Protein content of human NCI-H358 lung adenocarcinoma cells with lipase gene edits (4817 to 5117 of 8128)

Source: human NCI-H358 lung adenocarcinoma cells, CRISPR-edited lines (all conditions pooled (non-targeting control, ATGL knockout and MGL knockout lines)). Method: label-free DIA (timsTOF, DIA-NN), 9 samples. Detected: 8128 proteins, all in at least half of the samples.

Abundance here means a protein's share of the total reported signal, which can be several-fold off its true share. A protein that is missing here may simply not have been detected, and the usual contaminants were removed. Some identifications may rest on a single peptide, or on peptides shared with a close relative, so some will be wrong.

4817. USF1 – Upstream stimulatory factor 1 | 20 ppm
4818. NCAPG2 – Condensin-2 complex subunit G2 | 20 ppm
4819. MIA2 – Melanoma inhibitory activity protein 2 | 20 ppm
4820. ERI3 – ERI1 exoribonuclease 3 | 20 ppm
4821. VIRMA – Protein virilizer homolog | 20 ppm
4822. MED27 – Mediator of RNA polymerase II transcription subunit 27 | 20 ppm
4823. ETNK1 – Ethanolamine kinase 1 | 20 ppm
4824. ZFP36L1 – mRNA decay activator protein ZFP36L1 | 20 ppm
4825. CNOT7 – CCR4-NOT transcription complex subunit 7 | 20 ppm
4826. HPSE – Heparanase | 20 ppm
4827. RUSC1 – AP-4 complex accessory subunit RUSC1 | 20 ppm
4828. NIT2 – Omega-amidase NIT2 | 20 ppm
4829. PARVA – Alpha-parvin | 20 ppm
4830. GNPAT – Dihydroxyacetone phosphate acyltransferase | 20 ppm
4831. CPTP – Ceramide-1-phosphate transfer protein | 20 ppm
4832. DROSHA – Ribonuclease 3 | 20 ppm
4833. MRPS24 – Small ribosomal subunit protein uS3m | 20 ppm
4834. GEMIN6 – Gem-associated protein 6 | 20 ppm
4835. EMC10 – ER membrane protein complex subunit 10 | 20 ppm
4836. MED15 – Mediator of RNA polymerase II transcription subunit 15 | 20 ppm
4837. PDIA5 – Protein disulfide-isomerase A5 | 20 ppm
4838. FOCAD – Focadhesin | 20 ppm
4839. DIAPH3 – Protein diaphanous homolog 3 | 20 ppm
4840. ZDHHC5 – Palmitoyltransferase ZDHHC5 | 20 ppm
4841. NECTIN4 – Nectin-4 | 20 ppm
4842. SHKBP1 – SH3KBP1-binding protein 1 | 20 ppm
4843. KIF20A – Kinesin-like protein KIF20A | 20 ppm
4844. DVL1/DVL1P1 – Segment polarity protein dishevelled homolog DVL-1 | 20 ppm
4845. SPATA33 – Spermatogenesis-associated protein 33 | 20 ppm
4846. FAM117B – Protein FAM117B | 20 ppm
4847. PPOX – Protoporphyrinogen oxidase | 20 ppm
4848. LTBP3 – Latent-transforming growth factor beta-binding protein 3 | 20 ppm
4849. AMPD3 – AMP deaminase 3 | 20 ppm
4850. CLK3 – Dual specificity protein kinase CLK3 | 20 ppm
4851. ZC3H3 – Zinc finger CCCH domain-containing protein 3 | 20 ppm
4852. HMGA2 – High mobility group protein HMGI-C | 20 ppm
4853. VTI1B – Vesicle transport through interaction with t-SNAREs homolog 1B | 20 ppm
4854. REEP6 – Receptor expression-enhancing protein 6 | 20 ppm
4855. TSPAN6 – Tetraspanin-6 | 20 ppm
4856. XRCC4 – DNA repair protein XRCC4 | 20 ppm
4857. SPRY1 – Protein sprouty homolog 1 | 20 ppm
4858. CDKN2AIP – CDKN2A-interacting protein | 20 ppm
4859. RUFY3 – Protein RUFY3 | 20 ppm
4860. CCNYL1 – Cyclin-Y-like protein 1 | 20 ppm
4861. TOE1 – Target of EGR1 protein 1 | 20 ppm
4862. MAP4K5 – Mitogen-activated protein kinase kinase kinase kinase 5 | 20 ppm
4863. CLCN3 – H(+)/Cl(-) exchange transporter 3 | 20 ppm
4864. HSP90AA4P – Putative heat shock protein HSP 90-alpha A4 | 20 ppm
4865. ZMYM4 – Zinc finger MYM-type protein 4 | 20 ppm
4866. KIF21A – Kinesin-like protein KIF21A | 20 ppm
4867. ELL – RNA polymerase II elongation factor ELL | 20 ppm
4868. INTS7 – Integrator complex subunit 7 | 20 ppm
4869. HYDIN – Hydrocephalus-inducing protein homolog | 20 ppm
4870. PRR11 – Proline-rich protein 11 | 20 ppm
4871. PPP6R2 – Serine/threonine-protein phosphatase 6 regulatory subunit 2 | 20 ppm
4872. C1orf122 – Uncharacterized protein C1orf122 | 20 ppm
4873. PTTG1/PTTG2 – Securin | 20 ppm
4874. PI4K2B – Phosphatidylinositol 4-kinase type 2-beta | 20 ppm
4875. TOPBP1 – DNA topoisomerase 2-binding protein 1 | 20 ppm
4876. CASP2 – Caspase-2 | 20 ppm
4877. USE1 – Vesicle transport protein USE1 | 20 ppm
4878. JPH1 – Junctophilin-1 | 20 ppm
4879. GSTZ1 – Maleylacetoacetate isomerase | 20 ppm
4880. KIF1B – Kinesin-like protein KIF1B | 20 ppm
4881. ARHGAP45 – Rho GTPase-activating protein 45 | 20 ppm
4882. TRAPPC12 – Trafficking protein particle complex subunit 12 | 20 ppm
4883. WARS2 – Tryptophan--tRNA ligase, mitochondrial | 20 ppm
4884. TRAPPC8 – Trafficking protein particle complex subunit 8 | 20 ppm
4885. IAH1 – Isoamyl acetate-hydrolyzing esterase 1 homolog | 20 ppm
4886. ATR – Serine/threonine-protein kinase ATR | 20 ppm
4887. CTDNEP1 – CTD nuclear envelope phosphatase 1 | 20 ppm
4888. MEX3D – RNA-binding protein MEX3D | 20 ppm
4889. PFKFB3 – 6-phosphofructo-2-kinase/fructose-2,6-bisphosphatase 3 | 20 ppm
4890. PCDHB8 – Protocadherin beta-8 | 20 ppm
4891. PPHLN1 – Periphilin-1 | 20 ppm
4892. PWP1 – Periodic tryptophan protein 1 homolog | 20 ppm
4893. ZNHIT6 – Box C/D snoRNA protein 1 | 20 ppm
4894. KPNA1 – Importin subunit alpha-5 | 20 ppm
4895. PEX6 – Peroxisomal ATPase PEX6 | 20 ppm
4896. C1GALT1 – Glycoprotein-N-acetylgalactosamine 3-beta-galactosyltransferase 1 | 20 ppm
4897. KIN – DNA/RNA-binding protein KIN17 | 20 ppm
4898. PALS1 – Protein PALS1 | 20 ppm
4899. BRD1 – Bromodomain-containing protein 1 | 20 ppm
4900. SNX15 – Sorting nexin-15 | 20 ppm
4901. EP400 – E1A-binding protein p400 | 20 ppm
4902. SIX4 – Homeobox protein SIX4 | 20 ppm
4903. MSMO1 – Methylsterol monooxygenase 1 | 20 ppm
4904. QRICH1 – Transcriptional regulator QRICH1 | 20 ppm
4905. UBXN6 – UBX domain-containing protein 6 | 20 ppm
4906. NR2F1/NR2F2 – COUP transcription factor 1 | 20 ppm
4907. SOX9 – Transcription factor SOX-9 | 20 ppm
4908. TOM1 – Target of Myb1 membrane trafficking protein | 20 ppm
4909. LRSAM1 – E3 ubiquitin-protein ligase LRSAM1 | 20 ppm
4910. PTK2B – Protein-tyrosine kinase 2-beta | 20 ppm
4911. MTERF3 – Transcription termination factor 3, mitochondrial | 20 ppm
4912. NXN – Nucleoredoxin | 20 ppm
4913. PARP9 – Protein mono-ADP-ribosyltransferase PARP9 | 20 ppm
4914. PKP2 – Plakophilin-2 | 20 ppm
4915. IGF1R – Insulin-like growth factor 1 receptor | 20 ppm
4916. TICRR – Treslin | 20 ppm
4917. TWSG1 – Twisted gastrulation protein homolog 1 | 20 ppm
4918. RCCD1 – RCC1 domain-containing protein 1 | 20 ppm
4919. MIS18A – Protein Mis18-alpha | 20 ppm
4920. UTP11 – Probable U3 small nucleolar RNA-associated protein 11 | 20 ppm
4921. ACADS – Short-chain specific acyl-CoA dehydrogenase, mitochondrial | 20 ppm
4922. ANKS1A – Ankyrin repeat and SAM domain-containing protein 1A | 20 ppm
4923. RAP2A – Ras-related protein Rap-2a | 20 ppm
4924. ISCU – Iron-sulfur cluster assembly enzyme ISCU | 20 ppm
4925. TLCD4 – TLC domain-containing protein 4 | 20 ppm
4926. NSMCE2 – E3 SUMO-protein ligase NSE2 | 20 ppm
4927. SNIP1 – Smad nuclear-interacting protein 1 | 20 ppm
4928. SHPK – Sedoheptulokinase | 20 ppm
4929. HIP1 – Huntingtin-interacting protein 1 | 20 ppm
4930. CSTF2T – Cleavage stimulation factor subunit 2 tau variant | 20 ppm
4931. OSBPL2 – Oxysterol-binding protein-related protein 2 | 20 ppm
4932. BLOC1S4 – Biogenesis of lysosome-related organelles complex 1 subunit 4 | 20 ppm
4933. INTS5 – Integrator complex subunit 5 | 20 ppm
4934. POGLUT1 – Protein O-glucosyltransferase 1 | 19 ppm
4935. CNOT8 – CCR4-NOT transcription complex subunit 8 | 19 ppm
4936. MMACHC – Cyanocobalamin reductase / alkylcobalamin dealkylase | 19 ppm
4937. LAMB2 – Laminin subunit beta-2 | 19 ppm
4938. LRCH1 – Leucine-rich repeat and calponin homology domain-containing protein 1 | 19 ppm
4939. INPP4A – Inositol polyphosphate-4-phosphatase type I A | 19 ppm
4940. EFR3A – Protein EFR3 homolog A | 19 ppm
4941. AFF1 – AF4/FMR2 family member 1 | 19 ppm
4942. SIRT5 – NAD-dependent protein deacylase sirtuin-5, mitochondrial | 19 ppm
4943. PAX9 – Paired box protein Pax-9 | 19 ppm
4944. BBLN – Bublin coiled-coil protein | 19 ppm
4945. VPS26C – Vacuolar protein sorting-associated protein 26C | 19 ppm
4946. TRIM56 – E3 ubiquitin-protein ligase TRIM56 | 19 ppm
4947. TONSL – Tonsoku-like protein | 19 ppm
4948. SGTB – Small glutamine-rich tetratricopeptide repeat-containing protein beta | 19 ppm
4949. TSEN15 – tRNA-splicing endonuclease subunit Sen15 | 19 ppm
4950. STK17B – Serine/threonine-protein kinase 17B | 19 ppm
4951. INTS10 – Integrator complex subunit 10 | 19 ppm
4952. PLXNA1 – Plexin-A1 | 19 ppm
4953. FTSJ1 – tRNA (cytidine(32)/guanosine(34)-2'-O)-methyltransferase | 19 ppm
4954. WDR26 – WD repeat-containing protein 26 | 19 ppm
4955. CDK7 – Cyclin-dependent kinase 7 | 19 ppm
4956. ARHGEF26 – Rho guanine nucleotide exchange factor 26 | 19 ppm
4957. GRN – Progranulin | 19 ppm
4958. IGFBP3 – Insulin-like growth factor-binding protein 3 | 19 ppm
4959. MLKL – Mixed lineage kinase domain-like protein | 19 ppm
4960. INTS8 – Integrator complex subunit 8 | 19 ppm
4961. RBM6 – RNA-binding protein 6 | 19 ppm
4962. NDUFV3 – NADH dehydrogenase [ubiquinone] flavoprotein 3, mitochondrial | 19 ppm
4963. DYSF – Dysferlin | 19 ppm
4964. SETX – Probable helicase senataxin | 19 ppm
4965. ZC2HC1A – Zinc finger C2HC domain-containing protein 1A | 19 ppm
4966. MAP4K2 – Mitogen-activated protein kinase kinase kinase kinase 2 | 19 ppm
4967. RPP25 – Ribonuclease P protein subunit p25 | 19 ppm
4968. ATM – Serine-protein kinase ATM | 19 ppm
4969. SERINC3 – Serine incorporator 3 | 19 ppm
4970. MTO1 – 5-taurinomethyluridine-[tRNA] synthase subunit MTO1, mitochondrial | 19 ppm
4971. DLGAP4 – Disks large-associated protein 4 | 19 ppm
4972. CFAP418 – Cilia- and flagella-associated protein 418 | 19 ppm
4973. NCBP2AS2 – Protein NCBP2AS2 | 19 ppm
4974. DGUOK – Deoxyguanosine kinase, mitochondrial | 19 ppm
4975. PPM1F – Protein phosphatase 1F | 19 ppm
4976. BSPRY – B box and SPRY domain-containing protein | 19 ppm
4977. ARRDC1 – Arrestin domain-containing protein 1 | 19 ppm
4978. TTC3 – E3 ubiquitin-protein ligase TTC3 | 19 ppm
4979. MAN2C1 – Alpha-mannosidase 2C1 | 19 ppm
4980. OIP5 – Protein Mis18-beta | 19 ppm
4981. FIGNL1 – Fidgetin-like protein 1 | 19 ppm
4982. RPAP2 – Putative RNA polymerase II subunit B1 CTD phosphatase RPAP2 | 19 ppm
4983. HELZ – Probable helicase with zinc finger domain | 19 ppm
4984. EDEM3 – ER degradation-enhancing alpha-mannosidase-like protein 3 | 19 ppm
4985. NGDN – Neuroguidin | 19 ppm
4986. MEST – Mesoderm-specific transcript homolog protein | 19 ppm
4987. TTC19 – Tetratricopeptide repeat protein 19, mitochondrial | 19 ppm
4988. SENP3 – Sentrin-specific protease 3 | 19 ppm
4989. NOM1 – Nucleolar MIF4G domain-containing protein 1 | 19 ppm
4990. P4HTM – Transmembrane prolyl 4-hydroxylase | 19 ppm
4991. SLC38A10 – Solute carrier family 38 member 10 | 19 ppm
4992. MIS18BP1 – Mis18-binding protein 1 | 19 ppm
4993. RTF2 – Replication termination factor 2 | 19 ppm
4994. CAMSAP3 – Calmodulin-regulated spectrin-associated protein 3 | 19 ppm
4995. DHX32 – Putative pre-mRNA-splicing factor ATP-dependent RNA helicase DHX32 | 19 ppm
4996. L3MBTL3 – Lethal(3)malignant brain tumor-like protein 3 | 19 ppm
4997. CAMK1D – Calcium/calmodulin-dependent protein kinase type 1D | 19 ppm
4998. PSMG4 – Proteasome assembly chaperone 4 | 19 ppm
4999. DIS3L – DIS3-like exonuclease 1 | 19 ppm
5000. RBCK1 – RanBP-type and C3HC4-type zinc finger-containing protein 1 | 19 ppm
5001. CHD9 – Chromodomain-helicase-DNA-binding protein 9 | 19 ppm
5002. STK38L – Serine/threonine-protein kinase 38-like | 19 ppm
5003. CES2 – Cocaine esterase | 19 ppm
5004. NPM3 – Nucleoplasmin-3 | 19 ppm
5005. RALGAPB – Ral GTPase-activating protein subunit beta | 19 ppm
5006. SHB – SH2 domain-containing adapter protein B | 19 ppm
5007. NUDT15 – Nucleotide triphosphate diphosphatase NUDT15 | 19 ppm
5008. LRCH4 – Leucine-rich repeat and calponin homology domain-containing protein 4 | 19 ppm
5009. NAGA – Alpha-N-acetylgalactosaminidase | 19 ppm
5010. MRPL30 – Large ribosomal subunit protein uL30m | 19 ppm
5011. NDRG2 – Protein NDRG2 | 19 ppm
5012. MT1F – Metallothionein-1F | 19 ppm
5013. SLITRK6 – SLIT and NTRK-like protein 6 | 19 ppm
5014. RBMX2 – RNA-binding motif protein, X-linked 2 | 19 ppm
5015. MTR – Methionine synthase | 19 ppm
5016. CDC40 – Pre-mRNA-processing factor 17 | 19 ppm
5017. ANO10 – Anoctamin-10 | 19 ppm
5018. ALG12 – Dol-P-Man:Man(7)GlcNAc(2)-PP-Dol alpha-1,6-mannosyltransferase | 19 ppm
5019. VGLL4 – Transcription cofactor vestigial-like protein 4 | 19 ppm
5020. PNPLA4 – Patatin-like phospholipase domain-containing protein 4 | 19 ppm
5021. NDUFC2 – NADH dehydrogenase [ubiquinone] 1 subunit C2 | 19 ppm
5022. VLDLR – Very low-density lipoprotein receptor | 19 ppm
5023. RBM45 – RNA-binding protein 45 | 19 ppm
5024. OVOL2 – Transcription factor Ovo-like 2 | 19 ppm
5025. COL6A1 – Collagen alpha-1(VI) chain | 19 ppm
5026. SELENOO – Protein adenylyltransferase SelO, mitochondrial | 19 ppm
5027. MICU1 – Calcium uptake protein 1, mitochondrial | 19 ppm
5028. DGKB – Diacylglycerol kinase beta | 19 ppm
5029. MANBA – Beta-mannosidase | 19 ppm
5030. CKAP2L – Cytoskeleton-associated protein 2-like | 19 ppm
5031. KTI12 – Protein KTI12 homolog | 19 ppm
5032. UXS1 – UDP-glucuronic acid decarboxylase 1 | 19 ppm
5033. RAB39A – Ras-related protein Rab-39A | 19 ppm
5034. COMMD1 – COMM domain-containing protein 1 | 19 ppm
5035. ZWINT – Outer kinetochore KNL1 complex subunit ZWINT | 19 ppm
5036. POLR2J – DNA-directed RNA polymerase II subunit RPB11-a | 19 ppm
5037. PIGO – GPI ethanolamine phosphate transferase 3, catalytic subunit | 19 ppm
5038. RCC1L – RCC1-like G exchanging factor-like protein | 19 ppm
5039. ZMIZ2 – Zinc finger MIZ domain-containing protein 2 | 19 ppm
5040. PEX5 – Peroxisomal targeting signal 1 receptor | 19 ppm
5041. SIPA1L1 – Signal-induced proliferation-associated 1-like protein 1 | 19 ppm
5042. FAM120B – Constitutive coactivator of peroxisome proliferator-activated receptor gamma | 19 ppm
5043. DNAJC6 – Auxilin | 19 ppm
5044. MROH6 – Maestro heat-like repeat-containing protein family member 6 | 19 ppm
5045. PM20D2 – Xaa-Arg dipeptidase | 19 ppm
5046. DAB2IP – Disabled homolog 2-interacting protein | 19 ppm
5047. LDB1 – LIM domain-binding protein 1 | 19 ppm
5048. CFI – Complement factor I | 19 ppm
5049. DNAJA4 – DnaJ homolog subfamily A member 4 | 19 ppm
5050. TSC22D3 – TSC22 domain family protein 3 | 19 ppm
5051. PTPMT1 – Phosphatidylglycerophosphatase and protein-tyrosine phosphatase 1 | 19 ppm
5052. COMTD1 – Catechol O-methyltransferase domain-containing protein 1 | 19 ppm
5053. HDHD3 – Haloacid dehalogenase-like hydrolase domain-containing protein 3 | 19 ppm
5054. PARS2 – Probable proline--tRNA ligase, mitochondrial | 19 ppm
5055. CAVIN3 – Caveolae-associated protein 3 | 19 ppm
5056. MIER1 – Mesoderm induction early response protein 1 | 19 ppm
5057. PSMC3IP – Homologous-pairing protein 2 homolog | 19 ppm
5058. IRF2BP1 – Interferon regulatory factor 2-binding protein 1 | 19 ppm
5059. HACD2 – Very-long-chain (3R)-3-hydroxyacyl-CoA dehydratase 2 | 19 ppm
5060. MED29 – Mediator of RNA polymerase II transcription subunit 29 | 19 ppm
5061. NOL4L – Nucleolar protein 4-like | 19 ppm
5062. CCDC127 – Coiled-coil domain-containing protein 127 | 19 ppm
5063. CMAS – N-acylneuraminate cytidylyltransferase | 19 ppm
5064. BECN1 – Beclin-1 | 19 ppm
5065. LRP1 – Prolow-density lipoprotein receptor-related protein 1 | 19 ppm
5066. KLC4 – Kinesin light chain 4 | 19 ppm
5067. PLAUR – Urokinase plasminogen activator surface receptor | 19 ppm
5068. CFAP298 – Cilia- and flagella-associated protein 298 | 19 ppm
5069. MAIP1 – m-AAA protease-interacting protein 1, mitochondrial | 18 ppm
5070. RREB1 – Ras-responsive element-binding protein 1 | 18 ppm
5071. MICAL3 – [F-actin]-monooxygenase MICAL3 | 18 ppm
5072. ST3GAL4 – CMP-N-acetylneuraminate-beta-galactosamide-alpha-2,3-sialyltransferase 4 | 18 ppm
5073. SCYL3 – Protein-associating with the carboxyl-terminal domain of ezrin | 18 ppm
5074. GPN3 – GPN-loop GTPase 3 | 18 ppm
5075. PAPSS2 – Bifunctional 3'-phosphoadenosine 5'-phosphosulfate synthase 2 | 18 ppm
5076. DMAP1 – DNA methyltransferase 1-associated protein 1 | 18 ppm
5077. LIMS1 – LIM and senescent cell antigen-like-containing domain protein 1 | 18 ppm
5078. UBP1 – Upstream-binding protein 1 | 18 ppm
5079. ADD3 – Gamma-adducin | 18 ppm
5080. MAN2B1 – Lysosomal alpha-mannosidase | 18 ppm
5081. PGGT1B – Geranylgeranyl transferase type-1 subunit beta | 18 ppm
5082. DNAJB6 – DnaJ homolog subfamily B member 6 | 18 ppm
5083. HGFAC – Hepatocyte growth factor activator serine protease | 18 ppm
5084. ELP5 – Elongator complex protein 5 | 18 ppm
5085. MYCBP2 – E3 ubiquitin-protein ligase MYCBP2 | 18 ppm
5086. ATXN1L – Ataxin-1-like | 18 ppm
5087. GABARAP – Gamma-aminobutyric acid receptor-associated protein | 18 ppm
5088. NUDCD3 – NudC domain-containing protein 3 | 18 ppm
5089. GALNT1 – Polypeptide N-acetylgalactosaminyltransferase 1 | 18 ppm
5090. KIF3A – Kinesin-like protein KIF3A | 18 ppm
5091. GDE1 – Glycerophosphodiester phosphodiesterase 1 | 18 ppm
5092. TARBP2 – RISC-loading complex subunit TARBP2 | 18 ppm
5093. HEXIM2 – Protein HEXIM2 | 18 ppm
5094. OPLAH – 5-oxoprolinase | 18 ppm
5095. ZNF592 – Zinc finger protein 592 | 18 ppm
5096. DVL2 – Segment polarity protein dishevelled homolog DVL-2 | 18 ppm
5097. WASHC4 – WASH complex subunit 4 | 18 ppm
5098. STX16 – Syntaxin-16 | 18 ppm
5099. BRAP – BRCA1-associated protein | 18 ppm
5100. ELMOD2 – ELMO domain-containing protein 2 | 18 ppm
5101. PCBP3 – Poly(rC)-binding protein 3 | 18 ppm
5102. PALS2 – Protein PALS2 | 18 ppm
5103. MMADHC – Cobalamin trafficking protein CblD | 18 ppm
5104. ZBTB8OS – Protein archease | 18 ppm
5105. DHX40 – Probable ATP-dependent RNA helicase DHX40 | 18 ppm
5106. TBP – TATA-box-binding protein | 18 ppm
5107. LYPD3 – Ly6/PLAUR domain-containing protein 3 | 18 ppm
5108. SPG7 – Mitochondrial inner membrane m-AAA protease component paraplegin | 18 ppm
5109. SHROOM3 – Protein Shroom3 | 18 ppm
5110. MICAL2 – [F-actin]-monooxygenase MICAL2 | 18 ppm
5111. USP13 – Ubiquitin carboxyl-terminal hydrolase 13 | 18 ppm
5112. POMK – Protein O-mannose kinase | 18 ppm
5113. AKAP10 – A-kinase anchor protein 10, mitochondrial | 18 ppm
5114. ITM2B – Integral membrane protein 2B | 18 ppm
5115. CLDND1 – Claudin domain-containing protein 1 | 18 ppm
5116. MMP13 – Collagenase 3 | 18 ppm
5117. AREG – Amphiregulin | 18 ppm